Title: Bos taurus CHGA Chromogranin-A [P05059]

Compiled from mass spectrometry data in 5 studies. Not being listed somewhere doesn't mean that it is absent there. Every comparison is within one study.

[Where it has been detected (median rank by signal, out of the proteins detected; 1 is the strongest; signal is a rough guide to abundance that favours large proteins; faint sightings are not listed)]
- anterior pituitary: #11 of 3800 (1 study)
- arcuate nucleus: #55 of 4300 (1 study)
- vitreous humor: #110 of 1200 (1 study)
- oocytes: #300 of 840 (1 study)
- 4-6 cell embryo: #1000 of 1600 (1 study)

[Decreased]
- anterior pituitary gland of 21-week-old Angus heifer calves | high plane of nutrition vs moderate plane of nutrition | 1.8-fold (n=12)